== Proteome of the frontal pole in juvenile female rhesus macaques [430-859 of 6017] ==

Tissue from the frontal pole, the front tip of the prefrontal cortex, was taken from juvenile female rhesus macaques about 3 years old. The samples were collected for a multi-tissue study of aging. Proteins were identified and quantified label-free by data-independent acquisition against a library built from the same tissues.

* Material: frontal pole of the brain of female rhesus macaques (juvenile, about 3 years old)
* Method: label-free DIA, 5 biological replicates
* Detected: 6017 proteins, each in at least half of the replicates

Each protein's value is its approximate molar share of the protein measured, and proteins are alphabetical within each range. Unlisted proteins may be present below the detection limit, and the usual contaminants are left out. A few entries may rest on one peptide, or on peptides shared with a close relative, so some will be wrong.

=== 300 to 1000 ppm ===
* A0A1D5QJG0
* A0A1D5QRM5
* A0A1D5R187
* APOE – Apolipoprotein E
* ATP5MF – Pentatricopeptide repeat-containing protein 1, mitochondrial
* EEF1B2 – Elongation factor 1-beta
* EGK_10814 – Calx-beta domain-containing protein
* EIF4A2 – RNA helicase
* HPRT1 – Hypoxanthine phosphoribosyltransferase
* HRAS – small monomeric GTPase
* I0FIM4
* PLCB1 – 1-phosphatidylinositol 4,5-bisphosphate phosphodiesterase
* PLEC – Plectin
* PTMS – Parathymosin

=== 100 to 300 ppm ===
* A0A1D5Q182
* A0A1D5Q209
* A0A1D5Q284
* A0A1D5Q2R6 – Purine rich element binding protein A
* A0A1D5Q361
* A0A1D5Q3F5
* A0A1D5Q4L1
* A0A1D5Q4L3
* A0A1D5Q690
* A0A1D5Q6M3
* A0A1D5Q9M8
* A0A1D5Q9N9
* A0A1D5QAI4
* A0A1D5QDQ9
* A0A1D5QEH5
* A0A1D5QG31
* A0A1D5QGP4
* A0A1D5QIP5
* A0A1D5QLC1
* A0A1D5QMU7
* A0A1D5QN55
* A0A1D5QNS3
* A0A1D5QS02
* A0A1D5QSH8 – MICOS complex subunit MIC13
* A0A1D5QTA7
* A0A1D5QV72
* A0A1D5QW22
* A0A1D5QW59
* A0A1D5QWN7
* A0A1D5QX99
* A0A1D5QY56
* A0A1D5R005
* A0A1D5R054
* A0A1D5R084
* A0A1D5R0G7
* A0A1D5R4A9
* A0A1D5R4Q7
* A0A1D5R544
* A0A1D5R7T7
* A0A1D5R8E2
* A0A1D5R999
* A0A1D5RB34
* A0A1D5RBX9
* A0A1D5RDY2
* A0A1D5RED3
* A0A1D5RFW2
* A0A1D5RK66
* A0A1D5RKZ4
* A0A1D5RL49
* AARS – Alanine--tRNA ligase
* ABI2 – Abl interactor 2
* ACAT1 – Acetyl-CoA acetyltransferase, mitochondrial
* ACOT13 – Acyl-coenzyme A thioesterase 13
* ACTN4 – Actinin alpha 4
* ACTR1A – Actin related protein 1A
* ACTR2 – Actin-related protein 2
* ACTR3 – Actin-related protein 3
* ACTR3B – Actin related protein 3B
* ADD3 – Gamma-adducin isoform b
* ADH5 – S-(hydroxymethyl)glutathione dehydrogenase
* AGAP3 – ArfGAP with GTPase domain, ankyrin repeat and PH domain 3
* AHCY – Adenosylhomocysteinase
* AKR1B1 – aldose reductase
* AKR1B10 – Aldo-keto reductase family 1 member B10
* ALDH6A1 – Methylmalonate-semialdehyde/malonate-semialdehyde dehydrogenase [acylating], mitochondrial
* ANKS1B – Ankyrin repeat and sterile alpha motif domain containing 1B
* ANXA5 – Annexin
* AP2A2 – AP-2 complex subunit alpha
* APMAP – Adipocyte plasma membrane-associated protein
* APOA1 – Apolipoprotein A-I
* ARAP1 – Phosphodiesterase
* ARF5 – ADP-ribosylation factor
* ARFGAP1 – ADP-ribosylation factor GTPase-activating protein 1
* ARL6IP5 – PRA1 family protein
* ARL8A – ADP-ribosylation factor-like protein 8A
* ARL8B – ADP-ribosylation factor-like protein 8B
* ARPC2 – Arp2/3 complex 34 kDa subunit
* ARPC3 – Actin-related protein 2/3 complex subunit 3
* ATL1 – Atlastin-1
* ATP2B4 – Calcium-transporting ATPase
* ATP5PF – ATP synthase peripheral stalk subunit F6, mitochondrial
* ATP6AP1 – ATPase H+ transporting accessory protein 1
* ATP6V0D2 – V-type proton ATPase subunit
* ATP6V1C1 – V-type proton ATPase subunit C
* ATP6V1D – V-type proton ATPase subunit D
* ATP8 – ATP synthase complex subunit 8
* AUH – AU RNA binding methylglutaconyl-CoA hydratase
* BLZF1 – Basic leucine zipper nuclear factor 1
* C10orf116 – Adipose specific 2
* CACNA2D1 – Voltage-dependent calcium channel subunit alpha-2/delta-1
* CADM4 – Cell adhesion molecule 4
* CADPS – Calcium dependent secretion activator
* CALR – Calreticulin
* CAMK2D – calcium/calmodulin-dependent protein kinase
* CAMK2G – calcium/calmodulin-dependent protein kinase
* CAND1 – Cullin associated and neddylation dissociated 1
* CAPZA2 – F-actin-capping protein subunit alpha
* CAPZB – F-actin-capping protein subunit beta
* CBR1 – Carbonyl reductase (NADPH)
* CCT2 – T-complex protein 1 subunit beta
* CCT3 – T-complex protein 1 subunit gamma
* CCT4 – T-complex protein 1 subunit delta
* CCT5 – T-complex protein 1 subunit epsilon
* CCT7 – T-complex protein 1 subunit eta
* CDH13 – Cadherin-13
* CDO1 – Cysteine dioxygenase
* CEP290 – Centrosomal protein of 290 kDa
* CFL2 – Cofilin-2
* CLU – Clusterin
* CNDP1 – Cytosolic non-specific dipeptidase
* COL1A2 – Collagen alpha-2(I) chain
* COTL1 – Coactosin-like protein
* COX7C – Cytochrome c oxidase subunit 7C, mitochondrial
* COX8A – Cytochrome c oxidase subunit 8
* CPNE5 – Copine-5
* CPNE6 – Copine-6
* CRIP2 – Cysteine-rich protein 2
* CSTB – Cystatin-B
* CTBP2 – C-terminal-binding protein 2
* CTNNA2 – Catenin alpha-2
* CTNNB1 – Catenin beta-1
* CTTN – Src substrate cortactin
* CYRIB – CYFIP related Rac1 interactor B
* DBN1 – Drebrin
* DCLK1 – Serine/threonine-protein kinase DCLK1
* DCTN1 – Dynactin subunit 1
* DCTN2 – Dynactin subunit 2
* DDX17 – RNA helicase
* DECR1 – 2,4-dienoyl-CoA reductase [(3E)-enoyl-CoA-producing], mitochondrial
* DHX9 – ATP-dependent RNA helicase A
* DLG2 – Discs large MAGUK scaffold protein 2
* DMTN – Dematin
* DNAJA2 – DnaJ homolog subfamily A member 2
* DNAJC5 – DnaJ homolog subfamily C member 5
* DNAJC6 – Auxilin
* DPYSL5 – Dihydropyrimidinase-related protein 5
* DUSP3 – Dual specificity protein phosphatase
* DYNLRB1 – Dynein light chain roadblock
* EGK_01062 – Adenosylhomocysteinase
* EGK_02585 – Signal-regulatory protein beta-1
* EGK_02692 – Actin-depolymerizing factor
* EGK_03076 – Xaa-Pro aminopeptidase 3
* EGK_03077 – E3 ubiquitin-protein ligase RBX1
* EGK_03108 – NADH dehydrogenase [ubiquinone] 1 alpha subcomplex subunit 6
* EGK_04259 – Cytochrome c oxidase subunit
* EGK_05014 – Low molecular weight phosphotyrosine protein phosphatase
* EGK_06090 – Amino acid transporter heavy chain SLC3A2
* EGK_06285 – Mitochondrial carrier homolog 2
* EGK_06692 – Microtubule associated protein 6
* EGK_08060 – Mitochondrial 2-oxoglutarate/malate carrier protein
* EGK_08613 – Carbonic anhydrase
* EGK_08747 – Contactin-associated protein 1
* EGK_09868 – Histone-lysine N-methyltransferase, H3 lysine-79 specific
* EGK_10356 – Neurocan core protein
* EGK_10515 – Tubulin-folding cofactor B
* EGK_10885 – Vesicular glutamate transporter 1
* EGK_12095 – Serotransferrin
* EGK_13027 – Synaptic vesicle membrane protein VAT-1-like protein-like protein
* EGK_13264 – Carbonyl reductase (NADPH)
* EGK_13297 – Synaptojanin-1
* EGK_14701 – RNA helicase
* EGK_14778 – Small ribosomal subunit protein uS13
* EGK_16080 – Peptidyl-prolyl cis-trans isomerase
* EGK_17229 – Calnexin
* EGK_18389 – Acylphosphatase
* EGK_18824 – Glutathione reductase
* EGK_19480 – Peptidyl-prolyl cis-trans isomerase
* EGK_20188 – Dihydropyrimidinase-related protein 4
* EHD1 – EH domain-containing protein 1
* ENSA – Alpha-endosulfine
* EPB41L1 – Erythrocyte membrane protein band 4.1 like 1
* EPB41L2 – Erythrocyte membrane protein band 4.1 like 2
* EPB41L3 – Band 4.1-like protein 3
* EPN1 – Epsin 1
* ERICH3 – Quinone oxidoreductase
* ESD – S-formylglutathione hydrolase
* ETFA – Electron transfer flavoprotein subunit alpha
* ETFB – Electron transfer flavoprotein subunit beta
* F6QN28
* F6S4I0
* F6SEH5
* F6T0E0
* F6T9P0
* F6TVL9
* F6UFR3
* F6VS17
* F6W4Z5
* F6Y7M3
* F7BA07
* F7BSH9
* F7DBT5
* F7DV12
* F7EJW4 – NADH dehydrogenase [ubiquinone] iron-sulfur protein 5
* F7ERJ8
* F7EU16
* F7F1P8
* F7F8K7
* F7G580
* F7G7H4
* F7H1H7
* F7HAK4
* FAHD2A – Fumarylacetoacetate hydrolase domain containing 2A
* FARSB – Phenylalanine--tRNA ligase beta subunit
* FGB – Fibrinogen beta chain
* FH – Fumarate hydratase, mitochondrial
* FKBP1A – peptidylprolyl isomerase
* FXYD6 – FXYD domain-containing ion transport regulator
* FXYD7 – FXYD domain-containing ion transport regulator
* G7MTQ3
* G7NA88
* GABARAPL2 – Gamma-aminobutyric acid receptor-associated protein-like 2
* GABRA1 – Gamma-aminobutyric acid receptor subunit alpha-1
* GET3 – Guided entry of tail-anchored proteins factor 3, ATPase
* GJA8 – Gap junction protein
* GLO1 – Lactoylglutathione lyase
* GMFB – Glia maturation factor
* GNAQ – Guanine nucleotide-binding protein subunit alpha
* GNAZ – Guanine nucleotide-binding protein G(z) subunit alpha
* GNB5 – Guanine nucleotide-binding protein subunit beta-5
* GNG12 – Guanine nucleotide-binding protein subunit gamma
* GPD2 – Glycerol-3-phosphate dehydrogenase
* GPR37L1 – Endothelin B receptor-like protein 2
* GPRIN1 – G protein regulated inducer of neurite outgrowth 1
* GRB2 – Growth factor receptor-bound protein 2
* GRIA2 – Glutamate receptor
* GRM3 – Metabotropic glutamate receptor 3
* GSTM2 – Glutathione S-transferase
* GSTM3 – Glutathione S-transferase
* GSTO1 – Glutathione S-transferase omega
* H2AC21 – Histone H2A
* H9FRU4
* H9H2N4
* H9Z595
* H9Z620
* H9Z708
* HADH – Hydroxyacyl-coenzyme A dehydrogenase, mitochondrial
* HADHA – Trifunctional enzyme subunit alpha, mitochondrial
* HAGH – Hydroxyacylglutathione hydrolase, mitochondrial
* HAPLN1 – Hyaluronan and proteoglycan link protein 1
* HINT1 – Histidine triad nucleotide-binding protein 1
* HNRNPA1 – Heterogeneous nuclear ribonucleoprotein A1 isoform b
* HNRNPD – Heterogeneous nuclear ribonucleoprotein D0
* HNRNPDL – Heterogeneous nuclear ribonucleoprotein D-like
* HNRNPL – Heteroous nuclear ribonucleoprotein L
* HNRNPU – Heterogeneous nuclear ribonucleoprotein U
* HOMER2 – Homer scaffold protein 2
* HRSP12 – 2-iminobutanoate/2-iminopropanoate deaminase
* HSPA4 – Heat shock 70 kDa protein 4
* HSPB1 – Heat shock protein beta-1
* HSPH1 – Heat shock protein 105 kDa
* I2CYD2
* IDH3B – Isocitrate dehydrogenase [NAD] subunit, mitochondrial
* IGSF21 – Immunoglobulin superfamily member 21
* IMMT – MICOS complex subunit MIC60
* IMPA1 – Inositol-1-monophosphatase
* IQSEC2 – IQ motif and Sec7 domain ArfGEF 2
* KHSRP – Far upstream element-binding protein 2
* KIF5C – Kinesin-like protein
* KPNB1 – Importin subunit beta-1
* L1CAM – Neural cell adhesion molecule L1
* LANCL2 – LanC-like protein 2
* LIN7A – Protein lin-7 homolog
* LMNB2 – Lamin-B2
* LOC106996346 – Small ribosomal subunit protein uS2
* LOC703365 – Heteroous nuclear ribonucleoprotein H2
* LRPPRC – Leucine-rich PPR motif-containing protein, mitochondrial
* LY6H – Lymphocyte antigen 6H
* LZTS1 – F37/esophageal cancer-related gene-coding leucine-zipper
* MAOA – Amine oxidase
* MARC2 – Mitochondrial amidoxime reducing component 2
* MATR3 – Matrin-3
* ME3 – Malic enzyme
* MGST3 – Glutathione S-transferase 3, mitochondrial
* MOBP – Myelin associated oligodendrocyte basic protein
* MSH6 – DNA mismatch repair protein
* MYH10 – Myosin-10
* MYH11 – Myosin-11
* MYH9 – Myosin-9
* MYL12A – Myosin light chain 12B
* MYL6 – Myosin light polypeptide 6
* MYLK2 – Myosin light chain kinase 2, skeletal/cardiac muscle
* MYO5A – Unconventional myosin-Va
* MYT1L – Myelin transcription factor 1 like
* NAPA – Alpha-soluble NSF attachment protein
* NAPG – Gamma-soluble NSF attachment protein
* NASP – Nuclear autoantigenic sperm protein
* NCDN – Neurochondrin
* ND5 – NADH-ubiquinone oxidoreductase chain 5
* NDRG4 – Protein NDRG4
* NDUFA11 – NADH dehydrogenase [ubiquinone] 1 alpha subcomplex subunit 11
* NDUFA12 – NADH dehydrogenase [ubiquinone] 1 alpha subcomplex subunit 12
* NDUFA2 – NADH dehydrogenase [ubiquinone] 1 alpha subcomplex subunit 2
* NDUFA5 – NADH dehydrogenase [ubiquinone] 1 alpha subcomplex subunit 5
* NDUFB3 – NADH dehydrogenase [ubiquinone] 1 beta subcomplex subunit 3
* NDUFB4 – NADH dehydrogenase [ubiquinone] 1 beta subcomplex subunit 4
* NDUFB5 – NADH dehydrogenase [ubiquinone] 1 beta subcomplex subunit 5, mitochondrial
* NDUFB6 – NADH dehydrogenase [ubiquinone] 1 beta subcomplex subunit 6
* NDUFS2 – NADH dehydrogenase [ubiquinone] iron-sulfur protein 2, mitochondrial
* NDUFS5 – NADH dehydrogenase [ubiquinone] iron-sulfur protein 5
* NDUFV2 – NADH dehydrogenase [ubiquinone] flavoprotein 2, mitochondrial
* NECAP1 – Adaptin ear-binding coat-associated protein 1
* NEGR1 – Neuronal growth regulator 1
* NHERF1 – Na(+)/H(+) exchange regulatory cofactor NHE-RF1
* NONO – Non-POU domain-containing octamer-binding protein
* NPHP3 – Nephrocystin-3
* NPTX1 – Neuronal pentraxin-1
* NUTF2 – Nuclear transport factor 2
* OAT – Ornithine aminotransferase
* OGDH – 2-oxoglutarate dehydrogenase complex component E1
* OPA1 – Dynamin-like GTPase OPA1, mitochondrial
* OTUB1 – Ubiquitin thioesterase OTUB1
* OXR1 – Oxidation resistance protein 1
* P4HB – Protein disulfide-isomerase
* PAFAH1B1 – Platelet-activating factor acetylhydrolase IB subunit alpha
* PAFAH1B3 – Platelet-activating factor acetylhydrolase IB subunit alpha1
* PALS2 – MAGUK p55 subfamily member 6
* PDHX – Dihydrolipoamide acetyltransferase component of pyruvate dehydrogenase complex
* PDXK – Pyridoxal kinase
* PDXP – Chronophin
* PER1 – Period circadian regulator 1
* PFN2 – Profilin
* PGK2 – Phosphoglycerate kinase
* PGM1 – Phosphoglucomutase 1
* PGM2L1 – Glucose 1,6-bisphosphate synthase
* PHGDH – D-3-phosphoglycerate dehydrogenase
* PHPT1 – 14 kDa phosphohistidine phosphatase
* PI4KA – Phosphatidylinositol 4-kinase alpha
* PIN1 – Peptidyl-prolyl cis-trans isomerase
* PITPNA – Phosphatidylinositol transfer protein alpha isoform
* PLXNA4 – Plexin-A4
* PPA1 – Inorganic pyrophosphatase
* PPIB – Peptidyl-prolyl cis-trans isomerase
* PPP1CA – Serine/threonine-protein phosphatase
* PPP1R7 – Protein phosphatase 1 regulatory subunit 7
* PRAF2 – PRA1 family protein
* PREP – Prolyl endopeptidase
* PRKACB – cAMP-dependent protein kinase
* PRKAR2B – Protein kinase cAMP-dependent type II regulatory subunit beta
* PRKCB – Protein kinase C
* PSAT1 – Phosphoserine aminotransferase
* PSD3 – PH and SEC7 domain-containing protein 3 isoform b
* PSMA1 – Proteasome subunit alpha type
* PSMB1 – Proteasome subunit beta
* PSMB4 – Proteasome subunit beta
* PTPA – Serine/threonine-protein phosphatase 2A activator
* PURB – Purine rich element binding protein B
* PYGB – Alpha-1,4 glucan phosphorylase
* Q9TS71 – CALRETICULIN=RUBELLA virus RNA binding protein
* QDPR – Dihydropteridine reductase
* RAB13 – Ras-related protein Rab-13
* RAB35 – Ras-related protein Rab-35
* RAB5C – small monomeric GTPase
* RABL3 – Rab-like protein 3
* RAD23B – UV excision repair protein RAD23
* RAP1B – small monomeric GTPase
* RAP1GDS1 – Rap1 GTPase-GDP dissociation stimulator 1
* RAP2B – Ras-related protein Rap-2
* RBM45 – RNA-binding protein 45
* RDX – Radixin
* REEP5 – Receptor expression-enhancing protein
* RPL12 – Large ribosomal subunit protein uL11
* RPLP1 – Large ribosomal subunit protein P1
* RPLP2 – Large ribosomal subunit protein P2
* RPS28 – Small ribosomal subunit protein eS28
* RPS3 – Small ribosomal subunit protein uS3
* RTN3 – Reticulon
* RUFY3 – Protein RUFY3 isoform 2
* SAMM50 – SAMM50 sorting and assembly machinery component
* SCAI – Protein SCAI
* SCRN1 – Secernin-1 isoform a
* SDHA – Succinate dehydrogenase [ubiquinone] flavoprotein subunit, mitochondrial
* SDHB – Succinate dehydrogenase [ubiquinone] iron-sulfur subunit, mitochondrial
* SFPQ – Splicing factor proline and glutamine rich
* SGIP1 – SH3-containing GRB2-like protein 3-interacting protein 1
* SGTB – Small glutamine-rich tetratricopeptide repeat-containing protein beta
* SH3GL3 – SH3 domain containing GRB2 like 3, endophilin A3
* SH3GLB2 – Endophilin-B2
* SKP1 – S-phase kinase-associated protein 1
* SLC12A5 – Solute carrier family 12 member 5
* SLC25A13 – Electrogenic aspartate/glutamate antiporter SLC25A13, mitochondrial
* SLC2A3 – Solute carrier family 2, facilitated glucose transporter member 3
* SLC30A3 – Probable proton-coupled zinc antiporter SLC30A3
* SLC4A10 – Anion exchange protein
* SLC4A4 – Anion exchange protein
* SLC6A1 – Transporter
* SLC6A17 – Transporter
* SNED1 – Sushi, nidogen and EGF-like domain-containing protein 1
* SNX3 – Sorting nexin-3
* SPTBN2 – Spectrin beta chain
* SRCIN1 – SRC kinase signaling inhibitor 1
* SSBP1 – Single-stranded DNA-binding protein, mitochondrial
* ST13 – ST13 Hsp70 interacting protein
* STIP1 – Stress-induced-phosphoprotein 1
* STX7 – Syntaxin-7
* SYNGAP1 – Ras GTPase-activating protein SynGAP
* TALDO1 – Transaldolase
* TCP1 – T-complex protein 1 subunit alpha
* TMED9 – Transmembrane emp24 domain-containing protein 9
* TMEM65 – Transmembrane protein 65
* TMOD2 – Tropomodulin 2
* TOMM20 – Mitochondrial import receptor subunit TOM20 homolog
* TOMM70 – Mitochondrial import receptor subunit TOM70
* TPM4 – Tropomyosin 4
* TPT1 – Translationally-controlled tumor protein
* TTYH1 – Protein tweety homolog
* UBE2D1 – CDGSH iron-sulfur domain-containing protein 1
* UBE2D3 – E2 ubiquitin-conjugating enzyme
* UGP2 – UTP--glucose-1-phosphate uridylyltransferase
* USMG5 – Up-regulated during skeletal muscle growth protein 5
* USP5 – Ubiquitin carboxyl-terminal hydrolase
* VAPA – Vesicle-associated membrane protein-associated protein A
* VAPB – VAMP associated protein B and C
* VCAN – Versican core protein
* VPS35 – Vacuolar protein sorting-associated protein 35
* WASF1 – Wiskott-Aldrich syndrome protein family member
* WDR7 – WD repeat-containing protein 7